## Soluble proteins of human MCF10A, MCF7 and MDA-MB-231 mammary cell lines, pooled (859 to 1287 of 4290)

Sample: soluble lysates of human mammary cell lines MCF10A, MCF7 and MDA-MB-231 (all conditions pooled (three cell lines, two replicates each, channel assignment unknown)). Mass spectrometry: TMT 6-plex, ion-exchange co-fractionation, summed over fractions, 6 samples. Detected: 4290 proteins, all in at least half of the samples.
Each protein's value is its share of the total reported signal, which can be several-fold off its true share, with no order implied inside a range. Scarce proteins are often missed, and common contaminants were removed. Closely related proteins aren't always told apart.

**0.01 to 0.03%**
• Acetoacetyl-CoA synthetase (AACS)
• 4-aminobutyrate aminotransferase, mitochondrial (ABAT)
• Abl interactor 1 (ABI1)
• Active breakpoint cluster region-related protein (ABR)
• 3-ketoacyl-CoA thiolase, peroxisomal (ACAA1)
• Arf-GAP with coiled-coil, ANK repeat and PH domain-containing protein 2 (ACAP2)
• Acetyl-CoA acetyltransferase, cytosolic (ACAT2)
• Golgi resident protein GCP60 (ACBD3)
• Acyl-coenzyme A thioesterase 1 (ACOT1)
• Acyl-coenzyme A thioesterase 13 (ACOT13)
• Medium-chain acyl-CoA ligase ACSF2, mitochondrial (ACSF2)
• Alpha-centractin (ACTR1A)
• Double-stranded RNA-specific adenosine deaminase (ADAR)
• Adenylosuccinate lyase (ADSL)
• Afadin (AFDN)
• Arf-GAP domain and FG repeat-containing protein 1 (AGFG1)
• Glycogen debranching enzyme (AGL)
• Apoptosis-inducing factor 1, mitochondrial (AIFM1)
• Adenylate kinase isoenzyme 1 (AK1)
• Aldo-keto reductase family 1 member A1 (AKR1A1)
• Aldo-keto reductase family 1 member C2 (AKR1C2)
• Delta-1-pyrroline-5-carboxylate synthase (ALDH18A1)
• Aldehyde dehydrogenase, mitochondrial (ALDH2)
• Rabankyrin-5 (ANKFY1)
• Ankyrin repeat and MYND domain-containing protein 2 (ANKMY2)
• Anillin (ANLN)
• Acidic leucine-rich nuclear phosphoprotein 32 family member A (ANP32A)
• Acidic leucine-rich nuclear phosphoprotein 32 family member B (ANP32B)
• Aminopeptidase N (ANPEP)
• AP-2 complex subunit mu (AP2M1)
• AP-3 complex subunit beta-1 (AP3B1)
• AP-3 complex subunit delta-1 (AP3D1)
• Adenine phosphoribosyltransferase (APRT)
• Rho GTPase-activating protein 17 (ARHGAP17)
• Rho guanine nucleotide exchange factor 1 (ARHGEF1)
• ADP-ribosylation factor-like protein 3 (ARL3)
• Damage-control phosphatase ARMT1 (ARMT1)
• Actin-related protein 2/3 complex subunit 5 (ARPC5)
• Autophagy-related protein 16-1 (ATG16L1)
• Ubiquitin-like modifier-activating enzyme ATG7 (ATG7)
• ATPase inhibitor, mitochondrial (ATP5IF1)
• V-type proton ATPase subunit B, brain isoform (ATP6V1B2)
• V-type proton ATPase subunit E 1 (ATP6V1E1)
• V-type proton ATPase subunit G 1 (ATP6V1G1)
• Bcl-2-associated transcription factor 1 (BCLAF1)
• Protein bicaudal D homolog 2 (BICD2)
• 3'(2'),5'-bisphosphate nucleotidase 1 (BPNT1)
• Nucleosome-remodeling factor subunit BPTF (BPTF)
• BRO1 domain-containing protein BROX (BROX)
• Mitotic checkpoint protein BUB3 (BUB3)
• Calcium-binding protein 39 (CAB39)
• Multifunctional protein CAD (CAD)
• Calmodulin-3 (CALM3/CALM2/CALM1)
• Calnexin (CANX)
• Calpain small subunit 1 (CAPNS1)
• Caprin-1 (CAPRIN1)
• Histone-arginine methyltransferase CARM1 (CARM1)
• Caspase-8 (CASP8)
• Chromobox protein homolog 5 (CBX5)
• Coiled-coil domain-containing protein 124 (CCDC124)
• Coiled-coil domain-containing protein 25 (CCDC25)
• Cadherin-1 (CDH1)
• CUGBP Elav-like family member 1 (CELF1)
• Centrin-2 (CETN2)
• Craniofacial development protein 1 (CFDP1)
• Charged multivesicular body protein 2b (CHMP2B)
• Charged multivesicular body protein 4a (CHMP4A)
• Charged multivesicular body protein 5 (CHMP5)
• Anamorsin (CIAPIN1)
• Creatine kinase B-type (CKB)
• Creatine kinase U-type, mitochondrial (CKMT1A)
• Clathrin interactor 1 (CLINT1)
• Carboxymethylenebutenolidase homolog (CMBL)
• UMP-CMP kinase (CMPK1)
• Protein canopy homolog 3 (CNPY3)
• Catechol O-methyltransferase (COMT)
• Coatomer subunit epsilon (COPE)
• Coatomer subunit gamma-2 (COPG2)
• COP9 signalosome complex subunit 2 (COPS2)
• COP9 signalosome complex subunit 4 (COPS4)
• COP9 signalosome complex subunit 5 (COPS5)
• Coatomer subunit zeta-1 (COPZ1)
• Coronin-7 (CORO7)
• Coactosin-like protein (COTL1)
• Copine-1 (CPNE1)
• Cellular retinoic acid-binding protein 2 (CRABP2)
• Cysteine-rich protein 2 (CRIP2)
• Quinone oxidoreductase (CRYZ)
• Casein kinase II subunit alpha (CSNK2A1/CSNK2A3)
• Cleavage stimulation factor subunit 3 (CSTF3)
• C-terminal-binding protein 2 (CTBP2)
• Transcriptional repressor CTCF (CTCF)
• Beta-catenin-like protein 1 (CTNNBL1)
• CTP synthase 1 (CTPS1)
• Dipeptidyl peptidase 1 (CTSC)
• Cullin-4A (CUL4A)
• Spliceosome-associated protein CWC27 homolog (CWC27)
• CWF19-like protein 1 (CWF19L1)
• CXXC motif containing zinc binding protein (CZIB)
• Dystroglycan 1 (DAG1)
• DAZ-associated protein 1 (DAZAP1)
• Drebrin-like protein (DBNL)
• m7GpppX diphosphatase (DCPS)
• Dynactin subunit 2 (DCTN2)
• Dynactin subunit 4 (DCTN4)
• DCN1-like protein 1 (DCUN1D1)
• Protein DDI1 homolog 2 (DDI2)
• ATP-dependent RNA helicase DDX39A (DDX39A)
• Dihydrofolate reductase (DHFR)
• 2-oxoadipate dehydrogenase complex component E1 (DHTKD1)
• Exosome complex exonuclease RRP44 (DIS3)
• DIS3-like exonuclease 2 (DIS3L2)
• Dihydrolipoyllysine-residue acetyltransferase component of pyruvate dehydrogenase complex, mitochondrial (DLAT)
• DnaJ homolog subfamily A member 2 (DNAJA2)
• DnaJ homolog subfamily B member 11 (DNAJB11)
• Zinc finger protein ubi-d4 (DPF2)
• Dipeptidyl peptidase 9 (DPP9)
• D-aminoacyl-tRNA deacylase 1 (DTD1)
• Thymidylate kinase (DTYMK)
• Deoxyuridine 5'-triphosphate nucleotidohydrolase, mitochondrial (DUT)
• Enoyl-CoA delta isomerase 2 (ECI2)
• EH domain-containing protein 4 (EHD4)
• Eukaryotic translation initiation factor 1A, X-chromosomal (EIF1AX/EIF1AY)
• Translation initiation factor eIF2B subunit alpha (EIF2B1)
• Eukaryotic initiation factor 4A-II (EIF4A2)
• Eukaryotic translation initiation factor 4 gamma 3 (EIF4G3)
• Eukaryotic translation initiation factor 6 (EIF6)
• Elongator complex protein 1 (ELP1)
• Gamma-enolase (ENO2)
• Enolase-phosphatase E1 (ENOPH1)
• ELKS/Rab6-interacting/CAST family member 1 (ERC1)
• Envoplakin (EVPL)
• RNA-binding protein EWS (EWSR1)
• Exocyst complex component 4 (EXOC4)
• FAS-associated factor 1 (FAF1)
• Constitutive coactivator of PPAR-gamma-like protein 1 (FAM120A)
• Protein FAM98B (FAM98B)
• Peptidyl-prolyl cis-trans isomerase FKBP1A (FKBP1A)
• Peptidyl-prolyl cis-trans isomerase FKBP3 (FKBP3)
• Protein farnesyltransferase/geranylgeranyltransferase type-1 subunit alpha (FNTA)
• RNA-binding protein FUS (FUS)
• Ras GTPase-activating protein-binding protein 1 (G3BP1)
• UDP-glucose 4-epimerase (GALE)
• Galactokinase (GALK1)
• GTPase-activating protein and VPS9 domain-containing protein 1 (GAPVD1)
• 1,4-alpha-glucan-branching enzyme (GBE1)
• Guanylate-binding protein 1 (GBP1)
• Guanylate-binding protein 2 (GBP2)
• Glutamate--cysteine ligase regulatory subunit (GCLM)
• Golgi to ER traffic protein 4 homolog (GET4)
• ADP-ribosylation factor-binding protein GGA1 (GGA1)
• Gamma-glutamyl hydrolase (GGH)
• PDZ domain-containing protein GIPC1 (GIPC1)
• Alpha-galactosidase A (GLA)
• Beta-galactosidase (GLB1)
• Lactoylglutathione lyase (GLO1)
• Glutamine synthetase (GLUL)
• GDP-mannose 4,6 dehydratase (GMDS)
• GMP reductase 2 (GMPR2)
• Guanine nucleotide-binding protein G(I)/G(S)/G(T) subunit beta-2 (GNB2/GNB4)
• Golgi-associated PDZ and coiled-coil motif-containing protein (GOPC)
• Aspartate aminotransferase, cytoplasmic (GOT1)
• Growth factor receptor-bound protein 2 (GRB2)
• GRIP1-associated protein 1 (GRIPAP1)
• GrpE protein homolog 1, mitochondrial (GRPEL1)
• G-rich sequence factor 1 (GRSF1)
• Transcription initiation factor IIE subunit beta (GTF2E2)
• General transcription factor IIF subunit 1 (GTF2F1)
• General transcription factor IIF subunit 2 (GTF2F2)
• Histone H3.3 (H3-3A)
• Hydroxyacylglutathione hydrolase, mitochondrial (HAGH)
• Histone acetyltransferase type B catalytic subunit (HAT1)
• Histone deacetylase 2 (HDAC2)
• Hepatoma-derived growth factor-related protein 2 (HDGFL2)
• Probable E3 ubiquitin-protein ligase HERC4 (HERC4)
• 3-hydroxyisobutyrate dehydrogenase, mitochondrial (HIBADH)
• Huntingtin-interacting protein 1-related protein (HIP1R)
• High mobility group protein HMG-I/HMG-Y (HMGA1)
• Hydroxymethylglutaryl-CoA lyase, mitochondrial (HMGCL)
• Non-histone chromosomal protein HMG-14 (HMGN1)
• High mobility group nucleosome-binding domain-containing protein 5 (HMGN5)
• Heterogeneous nuclear ribonucleoprotein H3 (HNRNPH3)
• 3-hydroxyacyl-CoA dehydrogenase type-2 (HSD17B10)
• Heat shock 70 kDa protein 6 (HSPA6/HSPA7)
• Isocitrate dehydrogenase [NADP], mitochondrial (IDH2)
• Isocitrate dehydrogenase [NAD] subunit alpha, mitochondrial (IDH3A)
• Isopentenyl-diphosphate Delta-isomerase 1 (IDI1)
• Gamma-interferon-inducible protein 16 (IFI16)
• Isochorismatase domain-containing protein 1 (ISOC1)
• Isovaleryl-CoA dehydrogenase, mitochondrial (IVD)
• Protein IWS1 homolog (IWS1)
• Kinesin light chain 2 (KLC2)
• Importin subunit alpha-4 (KPNA3)
• Endoribonuclease LACTB2 (LACTB2)
• Glutathione S-transferase LANCL1 (LANCL1)
• Plastin-2 (LCP1)
• Galectin-1 (LGALS1)
• Lamin-B1 (LMNB1)
• Lipoma-preferred partner (LPP)
• Lipopolysaccharide-responsive and beige-like anchor protein (LRBA)
• U6 snRNA-associated Sm-like protein LSm4 (LSM4)
• Luc7-like protein 3 (LUC7L3)
• Leucine zipper transcription factor-like protein 1 (LZTFL1)
• Mitotic spindle assembly checkpoint protein MAD1 (MAD1L1)
• Mesencephalic astrocyte-derived neurotrophic factor (MANF)
• Microtubule-associated protein 1S (MAP1S)
• Dual specificity mitogen-activated protein kinase kinase 1 (MAP2K1)
• Microtubule-associated protein tau (MAPT)
• Muscleblind-like protein 1 (MBNL1)
• Methylcrotonoyl-CoA carboxylase subunit alpha, mitochondrial (MCCC1)
• Methylcrotonoyl-CoA carboxylase beta chain, mitochondrial (MCCC2)
• Malignant T-cell-amplified sequence 1 (MCTS1)
• N(6)-adenosine-methyltransferase catalytic subunit METTL3 (METTL3)
• MICAL-like protein 1 (MICALL1)
• Mitochondrial intermediate peptidase (MIPEP)
• Double-strand break repair protein MRE11 (MRE11)
• DNA mismatch repair protein Msh3 (MSH3)
• DNA mismatch repair protein Msh6 (MSH6)
• Metallothionein-2 (MT2A/MT1G)
• Metastasis-associated protein MTA2 (MTA2)
• Monofunctional C1-tetrahydrofolate synthase, mitochondrial (MTHFD1L)
• Exosome RNA helicase MTR4 (MTREX)
• Myosin light polypeptide 6 (MYL6)
• Unconventional myosin-XVIIIa (MYO18A)
• Unconventional myosin-VI (MYO6)
• N-alpha-acetyltransferase 25, NatB auxiliary subunit (NAA25)
• N-alpha-acetyltransferase 50 (NAA50)
• N-acetyl-D-glucosamine kinase (NAGK)
• Nucleosome assembly protein 1-like 4 (NAP1L4)
• NAD(P)H-hydrate epimerase (NAXE)
• Condensin complex subunit 2 (NCAPH)
• Kinetochore protein NDC80 homolog (NDC80)
• Negative elongation factor B (NELFB)
• Cysteine desulfurase (NFS1)
• NHL repeat-containing protein 2 (NHLRC2)
• Protein NipSnap homolog 3A (NIPSNAP3A)
• 60S ribosomal export protein NMD3 (NMD3)
• N-myc-interactor (NMI)
• Nitric oxide synthase-interacting protein (NOSIP)
• Nuclear receptor-binding protein (NRBP1)
• Neuronal cell adhesion molecule (NRCAM)
• NSFL1 cofactor p47 (NSFL1C)
• 5'-nucleotidase domain-containing protein 1 (NT5DC1)
• NudC domain-containing protein 3 (NUDCD3)
• Cleavage and polyadenylation specificity factor subunit 5 (NUDT21)
• Nuclear pore complex protein Nup153 (NUP153)
• Nuclear pore complex protein Nup93 (NUP93)
• Nuclear transport factor 2 (NUTF2)
• UDP-N-acetylglucosamine--peptide N-acetylglucosaminyltransferase 110 kDa subunit (OGT)
• Succinyl-CoA:3-ketoacid coenzyme A transferase 1, mitochondrial (OXCT1)
• Prolyl 4-hydroxylase subunit alpha-2 (P4HA2)
• Polyadenylate-binding protein 2 (PABPN1)
• Protein PBDC1 (PBDC1)
• Protein-L-isoaspartate(D-aspartate) O-methyltransferase (PCMT1)
• PEST proteolytic signal-containing nuclear protein (PCNP)
• Ethanolamine-phosphate cytidylyltransferase (PCYT2)
• PDZ and LIM domain protein 1 (PDLIM1)
• Sister chromatid cohesion protein PDS5 homolog A (PDS5A)
• Phosphoribosylformylglycinamidine synthase (PFAS)
• ATP-dependent 6-phosphofructokinase, platelet type (PFKP)
• Profilin-2 (PFN2)
• Glycerol-3-phosphate phosphatase (PGP)
• D-3-phosphoglycerate dehydrogenase (PHGDH)
• Phosphatidylinositol-binding clathrin assembly protein (PICALM)
• Peptidyl-prolyl cis-trans isomerase NIMA-interacting 1 (PIN1)
• Peptidyl-prolyl cis-trans isomerase NIMA-interacting 4 (PIN4)
• Phosphatidylinositol 5-phosphate 4-kinase type-2 alpha (PIP4K2A)
• Phosphatidylinositol 5-phosphate 4-kinase type-2 gamma (PIP4K2C)
• Pirin (PIR)
• Phosphatidylinositol transfer protein alpha isoform (PITPNA)
• Phosphatidylinositol transfer protein beta isoform (PITPNB)
• Mitochondrial-processing peptidase subunit beta (PMPCB)
• Purine nucleoside phosphorylase (PNP)
• DNA polymerase alpha catalytic subunit (POLA1)
• DNA polymerase epsilon subunit 3 (POLE3)
• DNA-directed RNA polymerase I subunit RPA34 (POLR1G)
• DNA-directed RNA polymerase II subunit RPB2 (POLR2B)
• Amidophosphoribosyltransferase (PPAT)
• Liprin-alpha-1 (PPFIA1)
• Peptidyl-prolyl cis-trans isomerase F, mitochondrial (PPIF)
• Protein phosphatase 1A (PPM1A)
• Protein phosphatase 1G (PPM1G)
• Nuclear inhibitor of protein phosphatase 1 (PPP1R8)
• Serine/threonine-protein phosphatase 2A catalytic subunit beta isoform (PPP2CB)
• Serine/threonine-protein phosphatase 2A 56 kDa regulatory subunit epsilon isoform (PPP2R5E)
• Serine/threonine-protein phosphatase 4 regulatory subunit 2 (PPP4R2)
• Serine/threonine-protein phosphatase 6 regulatory subunit 3 (PPP6R3)
• Peroxiredoxin-4 (PRDX4)
• Prolyl endopeptidase-like (PREPL)
• cAMP-dependent protein kinase type II-alpha regulatory subunit (PRKAR2A)
• Protein kinase C alpha type (PRKCA)
• Protein kinase C delta type (PRKCD)
• Protein kinase C iota type (PRKCI)
• Protein arginine N-methyltransferase 3 (PRMT3)
• Protein arginine N-methyltransferase 5 (PRMT5)
• Ribose-phosphate pyrophosphokinase 1 (PRPS1)
• Protein PRRC1 (PRRC1)
• Prosaposin (PSAP)
• Phosphoserine aminotransferase (PSAT1)
• Proteasome subunit beta type-4 (PSMB4)
• 26S proteasome non-ATPase regulatory subunit 5 (PSMD5)
• 26S proteasome non-ATPase regulatory subunit 9 (PSMD9)
• Proteasome activator complex subunit 4 (PSME4)
• Proteasome assembly chaperone 1 (PSMG1)
• Focal adhesion kinase 1 (PTK2)
• Serine/threonine-protein phosphatase 2A activator (PTPA)
• Tyrosine-protein phosphatase non-receptor type 23 (PTPN23)
• Transcriptional activator protein Pur-alpha (PURA)
• Pseudouridylate synthase 1 homolog (PUS1)
• Paxillin (PXN)
• Transcriptional regulator QRICH1 (QRICH1)
• Ras-related protein Rab-11B (RAB11B/RAB11A)
• Ras-related protein Rab-14 (RAB14)
• Ras-related protein Rab-1B (RAB1B)
• Ras-related protein Rab-23 (RAB23)
• Rab3 GTPase-activating protein non-catalytic subunit (RAB3GAP2)
• Rab-like protein 6 (RABL6)
• Ras-related C3 botulinum toxin substrate 1 (RAC1/RAC3)
• UV excision repair protein RAD23 homolog A (RAD23A)
• mRNA export factor RAE1 (RAE1)
• RNA-binding protein Raly (RALY)
• Ras-related protein Rap-1b (RAP1B/RAP1BL)
• Ras-associated and pleckstrin homology domains-containing protein 1 (RAPH1)
• Ras GTPase-activating protein 1 (RASA1)
• RNA-binding protein 12 (RBM12)
• RNA-binding protein 14 (RBM14)
• Splicing factor 45 (RBM17)
• RNA-binding motif, single-stranded-interacting protein 1 (RBMS1)
• E3 ubiquitin-protein ligase RBX1 (RBX1)
• Reticulocalbin-1 (RCN1)
• REST corepressor 1 (RCOR1)
• Transforming protein RhoA (RHOA)
• Receptor-interacting serine/threonine-protein kinase 1 (RIPK1)
• E3 ubiquitin-protein ligase RNF114 (RNF114)
• E3 ubiquitin-protein ligase BRE1B (RNF40)
• Replication protein A 14 kDa subunit (RPA3)
• Large ribosomal subunit protein uL23 (RPL23A)
• Large ribosomal subunit protein uL6 (RPL9)
• Small ribosomal subunit protein eS10 (RPS10)
• Small ribosomal subunit protein eS12 (RPS12)
• Small ribosomal subunit protein uS11 (RPS14)
• Small ribosomal subunit protein eS21 (RPS21)
• Small ribosomal subunit protein eS25 (RPS25)
• Small ribosomal subunit protein eS1 (RPS3A)
• Ribosomal protein S6 kinase alpha-1 (RPS6KA1)
• Ras-related GTP-binding protein C (RRAGC/RRAGD)
• Ras suppressor protein 1 (RSU1)
• Replication termination factor 2 (RTF2)
• RUN and FYVE domain-containing protein 1 (RUFY1)
• Protein S100-A13 (S100A13)
• Protein S100-A4 (S100A4)
• Sterile alpha motif domain-containing protein 9 (SAMD9)
• SAP domain-containing ribonucleoprotein (SARNP)
• U4/U6.U5 tri-snRNP-associated protein 1 (SART1)
• Scinderin (SCIN)
• Succinate dehydrogenase [ubiquinone] flavoprotein subunit, mitochondrial (SDHA)
• Protein transport protein Sec24A (SEC24A)
• Septin-8 (SEPTIN8)
• Plasminogen activator inhibitor 2 (SERPINB2)
• Actin-histidine N-methyltransferase (SETD3)
• Splicing factor 3A subunit 2 (SF3A2)
• SH2 domain-containing protein 4A (SH2D4A)
• Serine hydroxymethyltransferase, cytosolic (SHMT1)
• Nucleotide exchange factor SIL1 (SIL1)
• Superkiller complex protein 8 (SKIC8)
• SWI/SNF-related matrix-associated actin-dependent regulator of chromatin subfamily A member 5 (SMARCA5)
• SWI/SNF complex subunit SMARCC1 (SMARCC1)
• Survival of motor neuron-related-splicing factor 30 (SMNDC1)
• U2 small nuclear ribonucleoprotein A' (SNRPA1)
• Small nuclear ribonucleoprotein-associated proteins B and B' (SNRPB/SNRPN)
• Superoxide dismutase [Cu-Zn] (SOD1)
• Superoxide dismutase [Mn], mitochondrial (SOD2)
• Sorbitol dehydrogenase (SORD)
• Serine/arginine-rich splicing factor 11 (SRSF11)
• Serine/arginine-rich splicing factor 4 (SRSF4)
• Serine/arginine-rich splicing factor 5 (SRSF5)
• Serine/arginine-rich splicing factor 9 (SRSF9)
• Signal transducing adapter molecule 1 (STAM)
• START domain-containing protein 10 (STARD10)
• Double-stranded RNA-binding protein Staufen homolog 1 (STAU1)
• Serine/threonine-protein kinase 26 (STK26)
• Serine/threonine-protein kinase 4 (STK4)
• Stathmin (STMN1)
• Sulfotransferase 2B1 (SULT2B1)
• Translational activator of cytochrome c oxidase 1 (TACO1)
• Tubulin-specific chaperone E (TBCE)
• F-box-like/WD repeat-containing protein TBL1XR1 (TBL1XR1)
• Transcription elongation factor A protein-like 4 (TCEAL4)
• Thymocyte nuclear protein 1 (THYN1)
• Nucleolysin TIAR (TIAL1)
• Fructose-2,6-bisphosphatase TIGAR (TIGAR)
• Translation machinery-associated protein 7 (TMA7)
• Tropomodulin-3 (TMOD3)
• Tumor protein D54 (TPD52L2)
• Cdc42-interacting protein 4 (TRIP10)
• Telomerase RNA component interacting RNase (TRIR)
• tRNA (adenine(58)-N(1))-methyltransferase non-catalytic subunit TRM6 (TRMT6)
• CCA tRNA nucleotidyltransferase 1, mitochondrial (TRNT1)
• Pseudouridylate synthase TRUB1 (TRUB1)
• Translin (TSN)
• Translin-associated protein X (TSNAX)
• Pre-rRNA-processing protein TSR1 homolog (TSR1)
• Thiosulfate sulfurtransferase (TST)
• Tubulin--tyrosine ligase-like protein 12 (TTLL12)
• Tubulin beta chain (TUBB)
• Tubulin beta-3 chain (TUBB3)
• Thioredoxin domain-containing protein 9 (TXNDC9)
• Splicing factor U2AF 35 kDa subunit (U2AF1)
• Ubiquitin-associated protein 2-like (UBAP2L)
• Ubiquitin-conjugating enzyme E2 L3 (UBE2L3/UBE2L5)
• NEDD8-conjugating enzyme Ubc12 (UBE2M)
• Ubiquitin-conjugating enzyme E2 Z (UBE2Z)
• Ubiquitin conjugation factor E4 B (UBE4B)
• Putative E3 ubiquitin-protein ligase UBR7 (UBR7)
• Ubiquitin carboxyl-terminal hydrolase isozyme L5 (UCHL5)
• Ubiquitin carboxyl-terminal hydrolase 48 (USP48)
• Utrophin (UTRN)
• Vacuolar protein sorting-associated protein 4B (VPS4B)
• Actin-binding protein WASF2 (WASF2)
• WASH complex subunit 4 (WASHC4)
• WD repeat and HMG-box DNA-binding protein 1 (WDHD1)
• WD repeat-containing protein 5 (WDR5)
• Serine/threonine-protein kinase WNK1 (WNK1)
• Exportin-7 (XPO7)
• Tyrosine-protein kinase Yes (YES1)
• Transcriptional repressor protein YY1 (YY1)
• Zinc finger CCCH-type antiviral protein 1 (ZC3HAV1)
• Zinc finger protein ZPR1 (ZPR1)
• Zinc finger Ran-binding domain-containing protein 2 (ZRANB2)